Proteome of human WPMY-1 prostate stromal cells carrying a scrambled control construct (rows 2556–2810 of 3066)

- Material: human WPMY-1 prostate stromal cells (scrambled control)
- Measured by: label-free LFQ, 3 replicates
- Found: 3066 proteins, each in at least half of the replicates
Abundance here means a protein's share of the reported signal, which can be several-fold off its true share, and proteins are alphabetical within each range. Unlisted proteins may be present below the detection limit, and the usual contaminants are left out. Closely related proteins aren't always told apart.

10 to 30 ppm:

| Gene | Accession | Protein |
| --- | --- | --- |
| ABCC1 | P33527 | Multidrug resistance-associated protein 1 |
| ABHD14B | Q96IU4 | Putative protein-lysine deacylase ABHD14B |
| ACTR10 | Q9NZ32 | Actin-related protein 10 |
| AHCTF1 | Q8WYP5 | Protein ELYS |
| ALG2 | Q9H553 | Alpha-1,3/1,6-mannosyltransferase ALG2 |
| ALG5 | Q9Y673 | Dolichyl-phosphate beta-glucosyltransferase |
| ANAPC7 | Q9UJX3 | Anaphase-promoting complex subunit 7 |
| ANO6 | Q4KMQ2 | Anoctamin-6 |
| APOBEC3C | Q9NRW3 | DNA dC->dU-editing enzyme APOBEC-3C |
| ARAF | P10398 | Serine/threonine-protein kinase A-Raf |
| ARFGAP3 | Q9NP61 | ADP-ribosylation factor GTPase-activating protein 3 |
| ARIH2 | O95376 | E3 ubiquitin-protein ligase ARIH2 |
| ATAD1 | Q8NBU5 | Outer mitochondrial transmembrane helix translocase |
| ATL2 | Q8NHH9 | Atlastin-2 |
| ATOX1 | O00244 | Copper transport protein ATOX1 |
| ATP6V1C1 | P21283 | V-type proton ATPase subunit C 1 |
| ATP6V1E1 | P36543 | V-type proton ATPase subunit E 1 |
| AUP1 | Q9Y679 | Lipid droplet-regulating VLDL assembly factor AUP1 |
| BABAM1 | Q9NWV8 | BRISC and BRCA1-A complex member 1 |
| BACC1 | Q8IXM2 | BPTF-associated chromatin complex component 1 |
| BCAR3 | O75815 | Breast cancer anti-estrogen resistance protein 3 |
| BCL2L13 | Q9BXK5 | Bcl-2-like protein 13 |
| BET1 | O15155 | BET1 homolog |
| BIN3 | Q9NQY0 | Bridging integrator 3 |
| BRD3 | Q15059 | Bromodomain-containing protein 3 |
| BRD4 | O60885 | Bromodomain-containing protein 4 |
| C11orf98 | E9PRG8 | Uncharacterized protein C11orf98 |
| CAB39 | Q9Y376 | Calcium-binding protein 39 |
| CAMK2G | Q13555 | Calcium/calmodulin-dependent protein kinase type II subunit gamma |
| CCS | O14618 | Copper chaperone for superoxide dismutase |
| CDC42EP4 | Q9H3Q1 | Cdc42 effector protein 4 |
| CDK12 | Q9NYV4 | Cyclin-dependent kinase 12 |
| CDK5 | Q00535 | Cyclin-dependent kinase 5 |
| CENPH | Q9H3R5 | Centromere protein H |
| CEP55 | Q53EZ4 | Centrosomal protein of 55 kDa |
| CFAP20 | Q9Y6A4 | Cilia- and flagella-associated protein 20 |
| CHD1 | O14646 | Chromodomain-helicase-DNA-binding protein 1 |
| CHMP1A | Q9HD42 | Charged multivesicular body protein 1a |
| CHMP6 | Q96FZ7 | Charged multivesicular body protein 6 |
| CIZ1 | Q9ULV3 | Cip1-interacting zinc finger protein |
| CMAS | Q8NFW8 | N-acylneuraminate cytidylyltransferase |
| CRABP2 | P29373 | Cellular retinoic acid-binding protein 2 |
| CREB1 | P16220 | Cyclic AMP-responsive element-binding protein 1 |
| CSPG4 | Q6UVK1 | Chondroitin sulfate proteoglycan 4 |
| CTSL | P07711 | Procathepsin L |
| CTSZ | Q9UBR2 | Cathepsin Z |
| CWF19L1 | Q69YN2 | CWF19-like protein 1 |
| DCXR | Q7Z4W1 | L-xylulose reductase |
| DDX41 | Q9UJV9 | Probable ATP-dependent RNA helicase DDX41 |
| DDX49 | Q9Y6V7 | Probable ATP-dependent RNA helicase DDX49 |
| DLGAP4 | Q9Y2H0 | Disks large-associated protein 4 |
| DPCD | Q9BVM2 | Protein DPCD |
| DRAP1 | Q14919 | Dr1-associated corepressor |
| DYNC1LI2 | O43237 | Cytoplasmic dynein 1 light intermediate chain 2 |
| ECSIT | Q9BQ95 | Evolutionarily conserved signaling intermediate in Toll pathway, mitochondrial |
| EIF4G3 | O43432 | Eukaryotic translation initiation factor 4 gamma 3 |
| ELMO2 | Q96JJ3 | Engulfment and cell motility protein 2 |
| EMC2 | Q15006 | ER membrane protein complex subunit 2 |
| EMC8 | O43402 | ER membrane protein complex subunit 8 |
| EPHX1 | P07099 | Epoxide hydrolase 1 |
| EPS8L2 | Q9H6S3 | Epidermal growth factor receptor kinase substrate 8-like protein 2 |
| ERAP2 | Q6P179 | Endoplasmic reticulum aminopeptidase 2 |
| ERI3 | O43414 | ERI1 exoribonuclease 3 |
| EXOC1 | Q9NV70 | Exocyst complex component 1 |
| FAM83D | Q9H4H8 | Protein FAM83D |
| FANCI | Q9NVI1 | Fanconi anemia group I protein |
| FBXO22 | Q8NEZ5 | F-box only protein 22 |
| FHOD1 | Q9Y613 | FH1/FH2 domain-containing protein 1 |
| FIS1 | Q9Y3D6 | Mitochondrial fission 1 protein |
| FLOT2 | Q14254 | Flotillin-2 |
| GAK | O14976 | Cyclin-G-associated kinase |
| GATD1 | Q8NB37 | Glutamine amidotransferase-like class 1 domain-containing protein 1 |
| GINS3 | Q9BRX5 | DNA replication complex GINS protein PSF3 |
| GLRX5 | Q86SX6 | Glutaredoxin-related protein 5, mitochondrial |
| GNE | Q9Y223 | Bifunctional UDP-N-acetylglucosamine 2-epimerase/N-acetylmannosamine kinase |
| GTF3C3 | Q9Y5Q9 | General transcription factor 3C polypeptide 3 |
| GTF3C5 | Q9Y5Q8 | General transcription factor 3C polypeptide 5 |
| HAGH | Q16775 | Hydroxyacylglutathione hydrolase, mitochondrial |
| HAUS6 | Q7Z4H7 | HAUS augmin-like complex subunit 6 |
| HEXIM1 | O94992 | Protein HEXIM1 |
| HIF1AN | Q9NWT6 | Hypoxia-inducible factor 1-alpha inhibitor |
| HPCAL1 | P37235 | Hippocalcin-like protein 1 |
| HSPA13 | P48723 | Heat shock 70 kDa protein 13 |
| HSPA6/HSPA7 | P17066 | Heat shock 70 kDa protein 6 |
| IDI1 | Q13907 | Isopentenyl-diphosphate Delta-isomerase 1 |
| IFIT5 | Q13325 | Interferon-induced protein with tetratricopeptide repeats 5 |
| INPPL1 | O15357 | Phosphatidylinositol 3,4,5-trisphosphate 5-phosphatase 2 |
| INTS14 | Q96SY0 | Integrator complex subunit 14 |
| IRGQ | Q8WZA9 | Immunity-related GTPase family Q protein |
| ISOC2 | Q96AB3 | Isochorismatase domain-containing protein 2 |
| ITPR3 | Q14573 | Inositol 1,4,5-trisphosphate-gated calcium channel ITPR3 |
| KCMF1 | Q9P0J7 | E3 ubiquitin-protein ligase KCMF1 |
| KIFC1 | Q9BW19 | Kinesin-like protein KIFC1 |
| KLF16 | Q9BXK1 | Krueppel-like factor 16 |
| KRI1 | Q8N9T8 | Protein KRI1 homolog |
| LAMP2 | P13473 | Lysosome-associated membrane glycoprotein 2 |
| LANCL2 | Q9NS86 | LanC-like protein 2 |
| LBR | Q14739 | Delta(14)-sterol reductase LBR |
| LGALS3BP | Q08380 | Galectin-3-binding protein |
| LGMN | Q99538 | Legumain |
| LIG3 | P49916 | DNA ligase 3 |
| LLGL1 | Q15334 | Lethal(2) giant larvae protein homolog 1 |
| LPCAT2 | Q7L5N7 | Lysophosphatidylcholine acyltransferase 2 |
| LPXN | O60711 | Leupaxin |
| LSM1 | O15116 | U6 snRNA-associated Sm-like protein LSm1 |
| LSM14A | Q8ND56 | Protein LSM14 homolog A |
| MAD1L1 | Q9Y6D9 | Mitotic spindle assembly checkpoint protein MAD1 |
| MAPK3 | P27361 | Mitogen-activated protein kinase 3 |
| MARCKSL1 | P49006 | MARCKS-related protein |
| METTL1 | Q9UBP6 | tRNA (guanine-N(7)-)-methyltransferase |
| METTL15 | A6NJ78 | 12S rRNA N(4)-cytidine methyltransferase METTL15 |
| MIA3 | Q5JRA6 | Transport and Golgi organization protein 1 homolog |
| MICALL1 | Q8N3F8 | MICAL-like protein 1 |
| MICU1 | Q9BPX6 | Calcium uptake protein 1, mitochondrial |
| MORC2 | Q9Y6X9 | ATPase MORC2 |
| MRPL19 | P49406 | Large ribosomal subunit protein bL19m |
| MRPL23 | Q16540 | Large ribosomal subunit protein uL23m |
| MRPL27 | Q9P0M9 | Large ribosomal subunit protein bL27m |
| MRPL48 | Q96GC5 | Large ribosomal subunit protein mL48 |
| MRPL52 | Q86TS9 | Large ribosomal subunit protein mL52 |
| MRPS25 | P82663 | Small ribosomal subunit protein mS25 |
| MRPS26 | Q9BYN8 | Small ribosomal subunit protein mS26 |
| NACC1 | Q96RE7 | Nucleus accumbens-associated protein 1 |
| NBN | O60934 | Nibrin |
| NDUFA6 | P56556 | NADH dehydrogenase [ubiquinone] 1 alpha subcomplex subunit 6 |
| NDUFB6 | O95139 | NADH dehydrogenase [ubiquinone] 1 beta subcomplex subunit 6 |
| NDUFS8 | O00217 | NADH dehydrogenase [ubiquinone] iron-sulfur protein 8, mitochondrial |
| NEDD4 | P46934 | E3 ubiquitin-protein ligase NEDD4 |
| NEK9 | Q8TD19 | Serine/threonine-protein kinase Nek9 |
| NELFCD | Q8IXH7 | Negative elongation factor C/D |
| NR3C1 | P04150 | Glucocorticoid receptor |
| NUDT9 | Q9BW91 | ADP-ribose pyrophosphatase, mitochondrial |
| NUP54 | Q7Z3B4 | Nucleoporin p54 |
| OPTN | Q96CV9 | Optineurin |
| OSTF1 | Q92882 | Osteoclast-stimulating factor 1 |
| PAK4 | O96013 | Serine/threonine-protein kinase PAK 4 |
| PANX1 | Q96RD7 | Pannexin-1 |
| PCM1 | Q15154 | Pericentriolar material 1 protein |
| PDCD2L | Q9BRP1 | Programmed cell death protein 2-like |
| PI4KB | Q9UBF8 | Phosphatidylinositol 4-kinase beta |
| POFUT2 | Q9Y2G5 | GDP-fucose protein O-fucosyltransferase 2 |
| POLE4 | Q9NR33 | DNA polymerase epsilon subunit 4 |
| POLR1E | Q9GZS1 | DNA-directed RNA polymerase I subunit RPA49 |
| POLR2G | P62487 | DNA-directed RNA polymerase II subunit RPB7 |
| POLR2L | P62875 | DNA-directed RNA polymerases I, II, and III subunit RPABC5 |
| POLR3C | Q9BUI4 | DNA-directed RNA polymerase III subunit RPC3 |
| PPIP5K2 | O43314 | Inositol hexakisphosphate and diphosphoinositol-pentakisphosphate kinase 2 |
| PPP1R11 | O60927 | E3 ubiquitin-protein ligase PPP1R11 |
| PPP4R1 | Q8TF05 | Serine/threonine-protein phosphatase 4 regulatory subunit 1 |
| PPP4R2 | Q9NY27 | Serine/threonine-protein phosphatase 4 regulatory subunit 2 |
| PREB | Q9HCU5 | Guanine nucleotide-exchange factor SEC12 |
| PRKAA1 | Q13131 | 5'-AMP-activated protein kinase catalytic subunit alpha-1 |
| PSMG3 | Q9BT73 | Proteasome assembly chaperone 3 |
| PSMG4 | Q5JS54 | Proteasome assembly chaperone 4 |
| PUS1 | Q9Y606 | Pseudouridylate synthase 1 homolog |
| RAB11FIP5 | Q9BXF6 | Rab11 family-interacting protein 5 |
| RABEP1 | Q15276 | Rab GTPase-binding effector protein 1 |
| RABGGTB | P53611 | Geranylgeranyl transferase type-2 subunit beta |
| RABL6 | Q3YEC7 | Rab-like protein 6 |
| RALB | P11234 | Ras-related protein Ral-B |
| RAP2B/RAP2A | P61225 | Ras-related protein Rap-2b |
| RBM26 | Q5T8P6 | RNA-binding protein 26 |
| RBM34 | P42696 | RNA-binding protein 34 |
| RBMS1 | P29558 | RNA-binding motif, single-stranded-interacting protein 1 |
| RBPMS | Q93062 | RNA-binding protein with multiple splicing |
| RELCH | Q9P260 | RAB11-binding protein RELCH |
| REPS1 | Q96D71 | RalBP1-associated Eps domain-containing protein 1 |
| RER1 | O15258 | Protein RER1 |
| RIDA | P52758 | 2-iminobutanoate/2-iminopropanoate deaminase |
| RIMOC1 | A6NDU8 | RAB7A-interacting MON1-CCZ1 complex subunit 1 |
| RIN1 | Q13671 | Ras and Rab interactor 1 |
| RMDN3 | Q96TC7 | Regulator of microtubule dynamics protein 3 |
| RNASEH2B | Q5TBB1 | Ribonuclease H2 subunit B |
| RNGTT | O60942 | mRNA-capping enzyme |
| RPF2 | Q9H7B2 | Ribosome production factor 2 homolog |
| RPS19BP1 | Q86WX3 | Active regulator of SIRT1 |
| RRP36 | Q96EU6 | Ribosomal RNA processing protein 36 homolog |
| S100A4 | P26447 | Protein S100-A4 |
| SAMD9 | Q5K651 | Sterile alpha motif domain-containing protein 9 |
| SAP30BP | Q9UHR5 | SAP30-binding protein |
| SCAMP2 | O15127 | Secretory carrier-associated membrane protein 2 |
| SCYL2 | Q6P3W7 | SCY1-like protein 2 |
| SEPTIN6 | Q14141 | Septin-6 |
| SHMT1 | P34896 | Serine hydroxymethyltransferase, cytosolic |
| SLC25A12 | O75746 | Electrogenic aspartate/glutamate antiporter SLC25A12, mitochondrial |
| SLC35F2 | Q8IXU6 | Solute carrier family 35 member F2 |
| SLC4A7 | Q9Y6M7 | Sodium bicarbonate cotransporter 3 |
| SLC7A5 | Q01650 | Large neutral amino acids transporter small subunit 1 |
| SLFN11 | Q7Z7L1 | Schlafen family member 11 |
| SLU7 | O95391 | Pre-mRNA-splicing factor SLU7 |
| SMAD5/SMAD1 | Q99717 | Mothers against decapentaplegic homolog 5 |
| SMARCC2 | Q8TAQ2 | SWI/SNF complex subunit SMARCC2 |
| SMARCD2 | Q92925 | SWI/SNF-related matrix-associated actin-dependent regulator of chromatin subfamily D member 2 |
| SNAPIN | O95295 | SNARE-associated protein Snapin |
| SNX17 | Q15036 | Sorting nexin-17 |
| SPG21 | Q9NZD8 | Maspardin |
| SREK1 | Q8WXA9 | Splicing regulatory glutamine/lysine-rich protein 1 |
| SRFBP1 | Q8NEF9 | Serum response factor-binding protein 1 |
| SRPK2 | P78362 | SRSF protein kinase 2 |
| STAG1 | Q8WVM7 | Cohesin subunit SA-1 |
| STAM | Q92783 | Signal transducing adapter molecule 1 |
| STAT6 | P42226 | Signal transducer and activator of transcription 6 |
| STIM1 | Q13586 | Stromal interaction molecule 1 |
| SYNE2 | Q8WXH0 | Nesprin-2 |
| TAPBP | O15533 | Tapasin |
| TBC1D23 | Q9NUY8 | TBC1 domain family member 23 |
| TCEAL3/TCEAL6/TCEAL5 | Q969E4 | Transcription elongation factor A protein-like 3 |
| TES | Q9UGI8 | Testin |
| TEX10 | Q9NXF1 | Testis-expressed protein 10 |
| THOC6 | Q86W42 | THO complex subunit 6 |
| THOC7 | Q6I9Y2 | THO complex subunit 7 |
| TIMP1 | P01033 | Metalloproteinase inhibitor 1 |
| TNPO2 | O14787 | Transportin-2 |
| TOE1 | Q96GM8 | Target of EGR1 protein 1 |
| TOR1A | O14656 | Torsin-1A |
| TRIOBP | Q9H2D6 | TRIO and F-actin-binding protein |
| TRNT1 | Q96Q11 | CCA tRNA nucleotidyltransferase 1, mitochondrial |
| TSEN15 | Q8WW01 | tRNA-splicing endonuclease subunit Sen15 |
| TSG101 | Q99816 | Tumor susceptibility gene 101 protein |
| TTC9C | Q8N5M4 | Tetratricopeptide repeat protein 9C |
| TTI1 | O43156 | TELO2-interacting protein 1 homolog |
| TTK | P33981 | Dual specificity protein kinase TTK |
| TXN2 | Q99757 | Thioredoxin, mitochondrial |
| UBE3C | Q15386 | Ubiquitin-protein ligase E3C |
| UBE4B | O95155 | Ubiquitin conjugation factor E4 B |
| UBL4A | P11441 | Ubiquitin-like protein 4A |
| UBQLN4 | Q9NRR5 | Ubiquilin-4 |
| UCHL5 | Q9Y5K5 | Ubiquitin carboxyl-terminal hydrolase isozyme L5 |
| USP11 | P51784 | Ubiquitin carboxyl-terminal hydrolase 11 |
| USP13 | Q92995 | Ubiquitin carboxyl-terminal hydrolase 13 |
| USP36 | Q9P275 | Ubiquitin carboxyl-terminal hydrolase 36 |
| UTRN | P46939 | Utrophin |
| VAMP7 | P51809 | Vesicle-associated membrane protein 7 |
| VPS45 | Q9NRW7 | Vacuolar protein sorting-associated protein 45 |
| WASF2 | Q9Y6W5 | Actin-binding protein WASF2 |
| WASHC4 | Q2M389 | WASH complex subunit 4 |
| WASL | O00401 | Actin nucleation-promoting factor WASL |
| WBP2 | Q969T9 | WW domain-binding protein 2 |
| WDR45B | Q5MNZ6 | WD repeat domain phosphoinositide-interacting protein 3 |
| WDR6 | Q9NNW5 | tRNA (34-2'-O)-methyltransferase regulator WDR6 |
| WDR70 | Q9NW82 | WD repeat-containing protein 70 |
| WIPF2 | Q8TF74 | WAS/WASL-interacting protein family member 2 |
| WLS | Q5T9L3 | Protein wntless homolog |
| WRAP53 | Q9BUR4 | Telomerase Cajal body protein 1 |
| WTAP | Q15007 | Pre-mRNA-splicing regulator WTAP |
| XRCC1 | P18887 | DNA repair protein XRCC1 |
| XRCC4 | Q13426 | DNA repair protein XRCC4 |
| YARS2 | Q9Y2Z4 | Tyrosine--tRNA ligase, mitochondrial |
| YTHDC2 | Q9H6S0 | 3'-5' RNA helicase YTHDC2 |
| ZNF346 | Q9UL40 | Zinc finger protein 346 |
| ZNF598 | Q86UK7 | E3 ubiquitin-protein ligase ZNF598 |

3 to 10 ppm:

| Gene name | Accession | Name |
| --- | --- | --- |
| CUSTOS | Q96C57 | Protein CUSTOS |
| EIF4EBP1 | Q13541 | Eukaryotic translation initiation factor 4E-binding protein 1 |
| GFM2 | Q969S9 | Ribosome-releasing factor 2, mitochondrial |
| PDRG1 | Q9NUG6 | p53 and DNA damage-regulated protein 1 |